# NSDHL (3Beta_HSD domain-containing protein), Gallus gallus

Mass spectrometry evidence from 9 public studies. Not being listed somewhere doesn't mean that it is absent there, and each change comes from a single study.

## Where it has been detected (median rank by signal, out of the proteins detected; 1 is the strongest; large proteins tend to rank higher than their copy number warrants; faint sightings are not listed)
• liver — no. 470 of 5300 (1 study)
• DT40 cells — no. 870 of 5100 (2 studies, 820 to 910)
• chondrogenic micromass culture — no. 1300 of 5900 (1 study)
• bursa of Fabricius (Gallus gallus with Reticuloendotheliosis virus) — no. 1300 of 5600 (1 study)
• embryonic fibroblasts — no. 1300 of 2300 (1 study)
• midbrain — no. 2200 of 5800 (1 study)
• brain — no. 2600 of 6300 (1 study)

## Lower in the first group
• day 15 vs day 1 of chondrogenic culture [chondrogenic micromass cultures from chicken embryonic limb bud chondroprogenitor cells]: 1.7× (n=3)

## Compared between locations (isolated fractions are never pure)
• migrasomes (collagen) vs cell body [Gallus gallus embryo cells]: 2.2× higher (n=3)
• migrasomes (trypsin) vs cell body [Gallus gallus embryo cells]: 1.9× higher (n=2)